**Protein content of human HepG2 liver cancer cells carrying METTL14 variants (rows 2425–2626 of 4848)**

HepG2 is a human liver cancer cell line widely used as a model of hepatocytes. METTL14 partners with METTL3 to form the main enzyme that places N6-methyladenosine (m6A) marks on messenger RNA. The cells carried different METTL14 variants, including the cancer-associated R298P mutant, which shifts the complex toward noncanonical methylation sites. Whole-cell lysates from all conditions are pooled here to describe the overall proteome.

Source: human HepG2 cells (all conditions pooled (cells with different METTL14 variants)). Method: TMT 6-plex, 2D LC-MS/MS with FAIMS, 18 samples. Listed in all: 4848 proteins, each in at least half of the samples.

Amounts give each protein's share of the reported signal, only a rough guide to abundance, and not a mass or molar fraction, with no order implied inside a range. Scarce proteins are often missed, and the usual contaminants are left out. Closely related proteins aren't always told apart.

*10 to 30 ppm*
* ABRAXAS2 – BRISC complex subunit Abraxas 2
* ACP2 – Lysosomal acid phosphatase
* ADAM10 – Disintegrin and metalloproteinase domain-containing protein 10
* AFMID – Kynurenine formamidase
* AKAP9 – A-kinase anchor protein 9
* ALCAM – CD166 antigen
* ALG5 – Dolichyl-phosphate beta-glucosyltransferase
* ANK1 – Ankyrin-1
* APOL2 – Apolipoprotein L2
* APPL1 – DCC-interacting protein 13-alpha
* ARFIP1 – Arfaptin-1
* ARHGAP17 – Rho GTPase-activating protein 17
* ARL2BP – ADP-ribosylation factor-like protein 2-binding protein
* ARSL – Arylsulfatase L
* AS3MT – Arsenite methyltransferase
* ATG7 – Ubiquitin-like modifier-activating enzyme ATG7
* ATP6V1D – V-type proton ATPase subunit D
* BABAM2 – BRISC and BRCA1-A complex member 2
* BCS1L – Mitochondrial chaperone BCS1
* BIRC6 – Dual E2 ubiquitin-conjugating enzyme/E3 ubiquitin-protein ligase BIRC6
* C2 – Complement C2
* CAPG – Macrophage-capping protein
* CASP7 – Caspase-7
* CBX5 – Chromobox protein homolog 5
* CCDC93 – Coiled-coil domain-containing protein 93
* CD2BP2 – CD2 antigen cytoplasmic tail-binding protein 2
* CD46 – Membrane cofactor protein
* CDC42EP4 – Cdc42 effector protein 4
* CHD4/CHD5 – Chromodomain-helicase-DNA-binding protein 4
* CIAO2B – Cytosolic iron-sulfur assembly component 2B
* CLASP1 – CLIP-associating protein 1
* CNNM3 – Metal transporter CNNM3
* COMMD3 – COMM domain-containing protein 3
* COMMD9 – COMM domain-containing protein 9
* CPSF1 – Cleavage and polyadenylation specificity factor subunit 1
* CSRP1 – Cysteine and glycine-rich protein 1
* CST3 – Cystatin-C
* CSTF1 – Cleavage stimulation factor subunit 1
* CSTF2 – Cleavage stimulation factor subunit 2
* CWC22 – Pre-mRNA-splicing factor CWC22 homolog
* CWC27 – Spliceosome-associated protein CWC27 homolog
* DCAF1 – DDB1- and CUL4-associated factor 1
* DCUN1D1 – DCN1-like protein 1
* DDA1 – DET1- and DDB1-associated protein 1
* DDRGK1 – DDRGK domain-containing protein 1
* DHX36 – ATP-dependent DNA/RNA helicase DHX36
* DNAJA3 – DnaJ homolog subfamily A member 3, mitochondrial
* DNAJC5 – DnaJ homolog subfamily C member 5
* DOHH – Deoxyhypusine hydroxylase
* DST – Dystonin
* EEFSEC – Selenocysteine-specific elongation factor
* EIF4E2 – Eukaryotic translation initiation factor 4E type 2
* EMC1 – ER membrane protein complex subunit 1
* ENY2 – Transcription and mRNA export factor ENY2
* ERG28 – Ergosterol biosynthetic protein 28 homolog
* ERGIC2 – Endoplasmic reticulum-Golgi intermediate compartment protein 2
* ESPN – Espin
* EXOC8 – Exocyst complex component 8
* EXOSC7 – Exosome complex component RRP42
* FAF2 – FAS-associated factor 2
* FANCD2 – Fanconi anemia group D2 protein
* FARS2 – Phenylalanine--tRNA ligase, mitochondrial
* FGB – Fibrinogen beta chain
* FTSJ1 – tRNA (cytidine(32)/guanosine(34)-2'-O)-methyltransferase
* FXN – Frataxin, mitochondrial
* GADD45GIP1 – Large ribosomal subunit protein mL64
* GALK2 – N-acetylgalactosamine kinase
* GATB – Glutamyl-tRNA(Gln) amidotransferase subunit B, mitochondrial
* GIGYF2 – GRB10-interacting GYF protein 2
* GINS2 – DNA replication complex GINS protein PSF2
* GNS – N-acetylglucosamine-6-sulfatase
* GOLGA2 – Golgin subfamily A member 2
* GPX4 – Phospholipid hydroperoxide glutathione peroxidase GPX4
* GTPBP10 – GTP-binding protein 10
* HDAC6 – Protein deacetylase HDAC6
* HDHD2 – Haloacid dehalogenase-like hydrolase domain-containing protein 2
* HSD17B2 – 17-beta-hydroxysteroid dehydrogenase type 2
* HSD17B7 – 3-keto-steroid reductase/17-beta-hydroxysteroid dehydrogenase 7
* HSD3B7 – 3 beta-hydroxysteroid dehydrogenase type 7
* IDH3G – Isocitrate dehydrogenase [NAD] subunit gamma, mitochondrial
* IMPDH1 – Inosine-5'-monophosphate dehydrogenase 1
* ITPKA – Inositol-trisphosphate 3-kinase A
* KDM1A – Lysine-specific histone demethylase 1A
* KIAA0319L – Dyslexia-associated protein KIAA0319-like protein
* KIFBP – KIF-binding protein
* LCLAT1 – Lysocardiolipin acyltransferase 1
* LLGL2 – LLGL scribble cell polarity complex component 2
* LMCD1 – LIM and cysteine-rich domains protein 1
* LNPEP – Leucyl-cystinyl aminopeptidase
* LSR – Lipolysis-stimulated lipoprotein receptor
* LTV1 – Protein LTV1 homolog
* MAGT1 – Dolichyl-diphosphooligosaccharide--protein glycosyltransferase subunit MAGT1
* MAP2K4 – Dual specificity mitogen-activated protein kinase kinase 4
* MCTS1/MCTS2 – Malignant T-cell-amplified sequence 1
* MDP1 – Magnesium-dependent phosphatase 1
* MPZL1 – Myelin protein zero-like protein 1
* MRPL14 – Large ribosomal subunit protein uL14m
* MRPL2 – Large ribosomal subunit protein uL2m
* MRPL20 – Large ribosomal subunit protein bL20m
* MRPL23 – Large ribosomal subunit protein uL23m
* MRPL32 – Large ribosomal subunit protein bL32m
* MRPL4 – Large ribosomal subunit protein uL4m
* MRPL48 – Large ribosomal subunit protein mL48
* MRPL55 – Large ribosomal subunit protein mL55
* MRPS30 – Large ribosomal subunit protein mL65
* NCLN – BOS complex subunit NCLN
* NOC4L – Nucleolar complex protein 4 homolog
* NOP2 – 28S rRNA (cytosine(4447)-C(5))-methyltransferase
* NQO2 – Ribosyldihydronicotinamide dehydrogenase [quinone]
* NUB1 – NEDD8 ultimate buster 1
* NUBPL – Iron-sulfur cluster transfer protein NUBPL
* NUDT2 – Bis(5'-nucleosyl)-tetraphosphatase [asymmetrical]
* ORMDL3 – ORM1-like protein 3
* OXA1L – Mitochondrial inner membrane protein OXA1L
* OXR1 – Oxidation resistance protein 1
* PALS2 – Protein PALS2
* PAWR – PRKC apoptosis WT1 regulator protein
* PCID2 – PCI domain-containing protein 2
* PDPK1/PDPK2P – 3-phosphoinositide-dependent protein kinase 1
* PELO – Protein pelota homolog
* PIR – Pirin
* PKN1 – Serine/threonine-protein kinase N1
* PLK1 – Serine/threonine-protein kinase PLK1
* PPM1A – Protein phosphatase 1A
* PPP1R8 – Nuclear inhibitor of protein phosphatase 1
* PPP2CB – Serine/threonine-protein phosphatase 2A catalytic subunit beta isoform
* PPP2R5E – Serine/threonine-protein phosphatase 2A 56 kDa regulatory subunit epsilon isoform
* PPT2 – Lysosomal thioesterase PPT2
* PRKAA1 – 5'-AMP-activated protein kinase catalytic subunit alpha-1
* PRRC2A – Protein PRRC2A
* PSMD9 – 26S proteasome non-ATPase regulatory subunit 9
* PTK2 – Focal adhesion kinase 1
* PYM1 – Partner of Y14 and mago
* RAD23A – UV excision repair protein RAD23 homolog A
* RALA – Ras-related protein Ral-A
* RAP1A – Ras-related protein Rap-1A
* RAP2B/RAP2A – Ras-related protein Rap-2b
* RBM42 – RNA-binding protein 42
* RBM8A – RNA-binding protein 8A
* RCC2 – Protein RCC2
* RELN – Reelin
* RHEB – GTP-binding protein Rheb
* RHOG – Rho-related GTP-binding protein RhoG
* RIC8A – Chaperone Ric-8A
* RNASEH2A – Ribonuclease H2 subunit A
* RPA2 – Replication protein A 32 kDa subunit
* RPAP1 – RNA polymerase II-associated protein 1
* RPS6KB1 – Ribosomal protein S6 kinase beta-1
* SAP30BP – SAP30-binding protein
* SARNP – SAP domain-containing ribonucleoprotein
* SEPTIN7 – Septin-7
* SH3BGRL – Adapter SH3BGRL
* SLC25A4 – ADP/ATP translocase 1
* SLC29A1 – Equilibrative nucleoside transporter 1
* SLC30A7 – Zinc transporter 7
* SLC38A10 – Solute carrier family 38 member 10
* SLC38A3 – Sodium-coupled neutral amino acid transporter 3
* SLC6A11 – Sodium- and chloride-dependent GABA transporter 3
* SLC7A1 – High affinity cationic amino acid transporter 1
* SNAP29 – Synaptosomal-associated protein 29
* SNRPA – U1 small nuclear ribonucleoprotein A
* SORBS2 – Sorbin and SH3 domain-containing protein 2
* SPAG7 – Sperm-associated antigen 7
* SPATA20 – Spermatogenesis-associated protein 20
* SPCS2 – Signal peptidase complex subunit 2
* SPTLC3 – Serine palmitoyltransferase 3
* SRPRA – Signal recognition particle receptor subunit alpha
* STEAP3 – Metalloreductase STEAP3
* STX8 – Syntaxin-8
* TBC1D5 – TBC1 domain family member 5
* TBL1XR1 – F-box-like/WD repeat-containing protein TBL1XR1
* TCERG1 – Transcription elongation regulator 1
* THOC2 – THO complex subunit 2
* TIMM9 – Mitochondrial import inner membrane translocase subunit Tim9
* TMCO1 – Calcium load-activated calcium channel
* TMED1 – Transmembrane emp24 domain-containing protein 1
* TOR1AIP1 – Torsin-1A-interacting protein 1
* TPRG1L – Tumor protein p63-regulated gene 1-like protein
* TPRKB – EKC/KEOPS complex subunit TPRKB
* TRIAP1 – TP53-regulated inhibitor of apoptosis 1
* TRIM21 – E3 ubiquitin-protein ligase TRIM21
* TRMT1 – tRNA (guanine(26)-N(2))-dimethyltransferase
* TRMT5 – tRNA (guanine(37)-N(1))-methyltransferase
* TRUB1 – Pseudouridylate synthase TRUB1
* TSG101 – Tumor susceptibility gene 101 protein
* TXNL4A – Thioredoxin-like protein 4A
* UBE2H – Ubiquitin-conjugating enzyme E2 H
* UBE2V2 – Ubiquitin-conjugating enzyme E2 variant 2
* UBE4A – Ubiquitin conjugation factor E4 A
* UCK2 – Uridine-cytidine kinase 2
* VPS25 – Vacuolar protein-sorting-associated protein 25
* VPS26B – Vacuolar protein sorting-associated protein 26B
* WDR18 – WD repeat-containing protein 18
* WDR26 – WD repeat-containing protein 26
* WTAP – Pre-mRNA-splicing regulator WTAP
* YES1 – Tyrosine-protein kinase Yes
* YIPF5 – Protein YIPF5
* YTHDF2 – YTH domain-containing family protein 2
* ZBTB8OS – Protein archease
* ZC3H18 – Zinc finger CCCH domain-containing protein 18
* ZCCHC8 – Zinc finger CCHC domain-containing protein 8
* ZNF207 – BUB3-interacting and GLEBS motif-containing protein ZNF207